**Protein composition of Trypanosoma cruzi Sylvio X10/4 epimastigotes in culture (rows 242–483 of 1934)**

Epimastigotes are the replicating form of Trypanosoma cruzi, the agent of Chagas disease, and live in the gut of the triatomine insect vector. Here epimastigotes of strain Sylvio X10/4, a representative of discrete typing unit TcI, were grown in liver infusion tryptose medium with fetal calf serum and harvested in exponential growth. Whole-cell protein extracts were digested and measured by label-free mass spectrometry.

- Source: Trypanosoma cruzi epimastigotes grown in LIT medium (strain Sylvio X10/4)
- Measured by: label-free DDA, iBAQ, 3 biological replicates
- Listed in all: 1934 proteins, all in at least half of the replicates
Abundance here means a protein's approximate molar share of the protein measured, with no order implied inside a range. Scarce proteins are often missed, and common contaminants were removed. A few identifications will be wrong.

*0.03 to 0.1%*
6PGDH (6-phosphogluconate dehydrogenase, decarboxylating); B3U4H3 (Aldo-keto reductase); CYP51 (Sterol 14-alpha demethylase); EIF6 (Eukaryotic translation initiation factor 6); FeSODA (Superoxide dismutase); GMPR (GMP reductase); HSP70 (Heat shock 70 kDa protein); I3QF99 (Sterol 24-c-methyltransferase); MIP (Macrophage infectivity potentiator); MOQ_001012 (Glucose-regulated protein 78, putative); MOQ_001141 (Replication Factor A 28 kDa subunit, putative); MOQ_001417 (Glycosomal membrane protein, putative); MOQ_001594 (3,2-trans-enoyl-CoA isomerase, mitochondrial, putative); MOQ_003828 (ATP-dependent DEAD/H RNA helicase, putative); MOQ_004661 (Inosine-5-monophosphate dehydrogenase); MOQ_005105 (Succinate--CoA ligase); MOQ_005534 (Mitochondrial RNA-binding protein 2, putative,MRP2, putative,gBP25, putative); MOQ_006107 (Chaperonin, putative,T-complex protein 1, theta subunit, putative); MOQ_006264 (Kinesin, putative).
MOQ_006573 (Methyltransferase); MOQ_009235 (Nucleolar protein, putative); MTP70 (Heat shock 70 kDa protein, mitochondrial); P34827 (25 kDa elongation factor 1-beta); pfk (ATP-dependent 6-phosphofructokinase); Q26936 (Heat shock protein (HSP70)); Q6V7K7 (Peptidyl-prolyl cis-trans isomerase); sdh (Succinate dehydrogenase [ubiquinone] flavoprotein subunit, mitochondrial); sr1 (Serine-arginine rich protein 1); Tc00.1047053407477.50 (Cytochrome c oxidase VIII (COX VIII), putative); Tc00.1047053430605.29 (40S ribosomal protein S3, putative); Tc00.1047053457251.10 (3-oxo-5-alpha-steroid 4-dehydrogenase, putative); Tc00.1047053503395.50 (40S ribosomal protein S12); Tc00.1047053503405.10 (Glutamine synthetase, putative); Tc00.1047053503419.30 (Thiol-dependent reductase 1, putative); Tc00.1047053503597.10 (Homoserine kinase, putative); Tc00.1047053503625.10 (Asparagine synthetase A, putative); Tc00.1047053503945.10 (Eukaryotic translation initiation factor 1A, putative); Tc00.1047053504033.80 (Uncharacterized protein).
Tc00.1047053504037.30 (60S ribosomal protein L12, putative); Tc00.1047053504069.20 (Cytochrome C oxidase subunit VI, putative); Tc00.1047053504153.280 (Uncharacterized protein); Tc00.1047053504191.10 (Methyltransferase); Tc00.1047053504203.40 (Cytochrome-c oxidase); Tc00.1047053505807.180 (2-hydroxy-3-oxopropionate reductase, putative); Tc00.1047053505807.60 (Chromatin target of PRMT1 protein C-terminal domain-containing protein); Tc00.1047053505983.20 (Nucleosome assembly protein-like protein, putative); Tc00.1047053506025.50 (Vacuolar ATP synthase subunit B, putative); Tc00.1047053506025.60 (2-oxoglutarate dehydrogenase, E2 component, dihydrolipoamide succinyltransferase, putative); Tc00.1047053506135.9 (Heat shock 70 kDa protein, putative); Tc00.1047053506167.40 (Proteasome subunit alpha type-1); Tc00.1047053506201.39 (25 kDa translation elongation factor 1-beta, putative); Tc00.1047053506247.210 (ATP synthase delta (OSCP) subunit); Tc00.1047053506265.130 (Uncharacterized protein); Tc00.1047053506321.280 (Uncharacterized protein); Tc00.1047053506355.10 (Hexose transporter, putative); Tc00.1047053506375.110 (V-type proton ATPase subunit G); Tc00.1047053506507.10 (N-acetylglucosamine-6-phosphate deacetylase-like protein, putative).
Tc00.1047053506577.120 (Sterol C-24 reductase, putative); Tc00.1047053506753.110 (Cytochrome b5-like, putative); Tc00.1047053506753.130 (Rhodanese domain-containing protein); Tc00.1047053506777.80 (Seryl-tRNA synthetase, putative); Tc00.1047053506789.280 (Purine nucleoside phosphorylase); Tc00.1047053506831.40 (3-hydroxy-3-methylglutaryl coenzyme A reductase); Tc00.1047053506833.60 (UV excision repair RAD23-like protein, putative); Tc00.1047053506859.90 (Prefoldin, putative); Tc00.1047053506883.69 (c-Myc-binding protein); Tc00.1047053506925.319 (Isocitrate dehydrogenase); Tc00.1047053506945.240 (ATP synthase, epsilon chain, putative); Tc00.1047053506945.290 (Ribosomal protein L15); Tc00.1047053506945.320 (Uncharacterized protein); Tc00.1047053507031.29 (Nucleosome assembly protein, putative); Tc00.1047053507159.30 (Uncharacterized protein); Tc00.1047053507317.34 (Uncharacterized protein); Tc00.1047053507529.50 (Uncharacterized protein); Tc00.1047053507569.10 (Flagellar attachment zone protein 1 conserved domain-containing protein); Tc00.1047053507611.280 (Cytochrome c oxidase subunit IX, putative).
Tc00.1047053507611.370 (Protein disulfide-isomerase); Tc00.1047053507769.30 (Bromo domain-containing protein); Tc00.1047053507771.70 (Uncharacterized protein); Tc00.1047053507775.50 (Proteasome endopeptidase complex); Tc00.1047053507777.20 (Uncharacterized protein); Tc00.1047053507831.70 (Pyruvate dehydrogenase E1 component subunit alpha); Tc00.1047053507913.30 (Proliferating cell nuclear antigen); Tc00.1047053507929.20 (Co-chaperone GrpE, putative); Tc00.1047053508083.10 (Present in the outer mitochondrial membrane proteome 10); Tc00.1047053508175.309 (60S ribosomal protein L19, putative); Tc00.1047053508265.100 (C2 domain-containing protein); Tc00.1047053508303.4 (Ubiquitin-conjugating enzyme E2, putative); Tc00.1047053508323.60 (Centrin, putative); Tc00.1047053508387.20 (Purine nucleoside phosphorylase); Tc00.1047053508409.210 (Hsc70-interacting protein, putative); Tc00.1047053508413.68 (Kinetoplastid membrane protein KMP-11); Tc00.1047053508461.380 (Calmodulin, putative); Tc00.1047053508461.550 (Uncharacterized protein); Tc00.1047053508543.100 (Eukaryotic translation initiation factor 3 subunit h).
Tc00.1047053508661.34 (Mitochondrial ATP synthase epsilon chain); Tc00.1047053508677.80 (NADP-dependent alcohol hydrogenase, putative); Tc00.1047053508739.90 (Uncharacterized protein); Tc00.1047053508741.140 (Imidazolonepropionase, putative); Tc00.1047053508799.240 (Aminopeptidase, putative); Tc00.1047053508821.40 (Saccharopine dehydrogenase NADP binding domain-containing protein); Tc00.1047053508827.79 (40S ribosomal protein S17, putative); Tc00.1047053508955.20 (BAR domain-containing protein); Tc00.1047053508959.4 (Cytochrome c, putative); Tc00.1047053509001.40 (Calpain-like cysteine peptidase, putative); Tc00.1047053509051.20 (Amastin, putative); Tc00.1047053509105.90 (RNA-binding protein RGGm, putative); Tc00.1047053509199.24 (Ribose 5-phosphate isomerase); Tc00.1047053509229.80 (Mitochondrial processing peptidase alpha subunit, putative); Tc00.1047053509233.150 (Cytochrome c oxidase VII, putative); Tc00.1047053509237.10 (Mevalonate kinase); Tc00.1047053509243.30 (Calpain-like cysteine peptidase); Tc00.1047053509287.50 (Glucose-6-phosphate 1-dehydrogenase); Tc00.1047053509395.100 (Cytochrome b-domain protein, putative).
Tc00.1047053509497.20 (Uncharacterized protein); Tc00.1047053509539.50 (Small GTP-binding protein, putative); Tc00.1047053509551.30 (Mitochondrial phosphate transporter, putative); Tc00.1047053509569.100 (Nucleoside phosphorylase, putative); Tc00.1047053509583.10 (Chaperonin TCP20, putative); Tc00.1047053509583.4 (60S ribosomal protein L44, putative); Tc00.1047053509589.20 (Squalene monooxygenase, putative); Tc00.1047053509611.180 (Peptide methionine sulfoxide reductase, putative); Tc00.1047053509695.200 (T-complex protein 1 subunit delta); Tc00.1047053509733.100 (Translation elongation factor 1-beta, putative); Tc00.1047053509733.170 (Transitional endoplasmic reticulum ATPase, putative); Tc00.1047053509793.30 (Kinetoplast DNA-associated protein, putative); Tc00.1047053509831.36 (Mitochondrial RNA binding protein 1, putative); Tc00.1047053509979.150 (Nitrilase, putative); Tc00.1047053509979.90 (60S ribosomal protein L35, putative); Tc00.1047053510105.230 (Glyceraldehyde-3-phosphate dehydrogenase); Tc00.1047053510187.70 (Tyrosine aminotransferase, putative); Tc00.1047053510303.50 (Deoxyribose-phosphate aldolase, putative); Tc00.1047053510357.20 (Rhodanese domain-containing protein).
Tc00.1047053510609.20 (Uncharacterized protein); Tc00.1047053510643.140 (Large ribosomal subunit protein P2-A); Tc00.1047053510679.40 (Uncharacterized protein); Tc00.1047053510685.10 (Calreticulin, putative); Tc00.1047053510733.50 (Uncharacterized protein); Tc00.1047053510761.73 (Dynein light chain roadblock); Tc00.1047053510855.10 (Peptide methionine sulfoxide reductase, putative); Tc00.1047053510859.17 (Nucleolar RNA-binding protein, putative); Tc00.1047053510889.221 (Glucose-6-phosphate isomerase); Tc00.1047053511025.70 (Chaperonin alpha subunit, putative); Tc00.1047053511047.40 (NADH-cytochrome b5 reductase); Tc00.1047053511181.50 (Mitochondrial processing peptidase, beta subunit, putative); Tc00.1047053511237.10 (Thimet oligopeptidase, putative); Tc00.1047053511237.110 (Peptidyl-prolyl cis-trans isomerase); Tc00.1047053511277.110 (Citrate synthase); Tc00.1047053511277.160 (Ribosomal protein); Tc00.1047053511277.290 (Aconitate hydratase); Tc00.1047053511281.60 (Pyruvate kinase); Tc00.1047053511367.220 (NTF2 domain-containing protein).
Tc00.1047053511385.30 (Vacuolar-type proton translocating pyrophosphatase 1, putative); Tc00.1047053511389.150 (Thiolase protein-like protein, putative); Tc00.1047053511465.10 (Proteasome activator protein PA26, putative); Tc00.1047053511529.80 (Kinetoplast DNA-associated protein, putative); Tc00.1047053511545.20 (Ribosomal protein L27, putative); Tc00.1047053511575.60 (Isocitrate dehydrogenase); Tc00.1047053511589.230 (Eukaryotic translation initiation factor 3 subunit I); Tc00.1047053511725.250 (Chaperonin containing T-complex protein, putative); Tc00.1047053511727.290 (RNA-binding protein, putative); Tc00.1047053511737.10 (Uncharacterized protein); Tcc44h21-2.9 (Putative Elongation factor Tu, mitochondrial); TCDM_00495 (Uncharacterized protein); TCDM_00504 (Protein kinase); TCDM_00505 (Aminopeptidase); TCDM_00508 (ADP,ATP carrier protein 1); TCDM_00519 (RNA-binding protein); TCDM_00813 (Malic enzyme); TCDM_01107 (Fructose-bisphosphate aldolase); TCDM_01248 (Glucose-regulated protein 78).
TCDM_01378 (60S ribosomal protein L7); TCDM_01567 (Uncharacterized protein); TCDM_01572 (Heat shock protein); TCDM_01589 (R27-2 protein); TCDM_01987 (Phosphatase 2C); TCDM_02252 (Hslvu complex proteolytic subunit); TCDM_02303 (Cysteine synthase); TCDM_02568 (NADH-cytochrome b5 reductase); TCDM_02659 (Delta-1-pyrroline-5-carboxylate synthase); TCDM_02831 (glucose-6-phosphate 1-epimerase); TCDM_02841 (Amidinotransferase); TCDM_02843 (RuvB-like helicase); TCDM_03103 (Glutamate dehydrogenase); TCDM_03142 (Nucleolar protein); TCDM_03380 (RNA-binding protein); TCDM_03402 (Reiske iron-sulfur protein); TCDM_03718 (Prohibitin); TCDM_03905 (Prohibitin); TCDM_03925 (Mitochondrial RNA binding complex 1 subunit).
TCDM_03985 (Putative 2-aminoethylphosphonate:pyruvateaminotransferase-likeprotein,putative); TCDM_04049 (DUF1479 domain protein); TCDM_04204 (RNA helicase); TCDM_04206 (Letm1 RBD domain-containing protein); TCDM_04244 (Proteasome subunit alpha type); TCDM_04248 (Proteasome subunit alpha type); TCDM_04261 (Guanine deaminase); TCDM_04274 (Oxidoreductase); TCDM_04530 (ATP-dependent RNA helicase); TCDM_04541 (Eukaryotic translation initiation factor 3 subunit); TCDM_04668 (Uncharacterized protein); TCDM_05026 (Alanine aminotransferase); TCDM_05217 (T-complex protein 1 subunit gamma); TCDM_05266 (Heat shock protein); TCDM_05339 (Uncharacterized protein); TCDM_05464 (Trypanothione synthetase); TCDM_05647 (RNA-binding protein); TCDM_06036 (Glycerate kinase); TCDM_06384 (Dipeptidyl-peptidase).
TCDM_06407 (Acyl-CoA dehydrogenase); TCDM_06527 (Rab GDP dissociation inhibitor); TCDM_06702 (Glutaredoxin domain-containing protein); TCDM_07183 (RESC1/2 CYTH-like domain-containing protein); TCDM_07494 (Stress-induced protein sti1); TCDM_07862 (Heat shock protein 70); TCDM_08240 (Ribonucleoside-diphosphate reductase small chain); TCDM_08293 (Methyltransferase); TCDM_08690 (Adenylosuccinate synthetase); TCDM_08772 (Cyclophilin); TCDM_13604 (Saccharopine dehydrogenase); TCDM_13795 (Heat shock factor binding protein 1); TCDM_13837 (H/ACA ribonucleoprotein complex subunit 3-like protein); TCDM_13909 (Peptidylprolyl isomerase); TCDM_13999 (Ribosomal protein L39); TCDM_14000 (RRM domain-containing protein); TCDM_14074 (Ubiquitin-conjugating enzyme e2); TCDM_14153 (Small nuclear ribonucleoprotein); TCDM_14195 (Heat shock protein 20).
TCDM_14211 (Glycosomal membrane protein); TCDM_14224 (Uncharacterized protein); TCDM_14246 (Uncharacterized protein); TCDM_14305 (Uncharacterized protein); TCDM_14333 (Ran-binding protein 1); TCDM_14371 (Stress-response A/B barrel domain-containing protein); TCDM_14375 (Ribosomal protein S25); TCDM_14439 (Uncharacterized protein); TCDM_14453 (Ribose 5-phosphate isomerase); TCDM_14459 (CHCH domain-containing protein); TCDM_14509 (40S ribosomal protein S15A); TCDM_14510 (Short-chain dehydrogenase); ZFP2a (Zinc finger protein); ZFP3 (CCCH zinc-finger protein).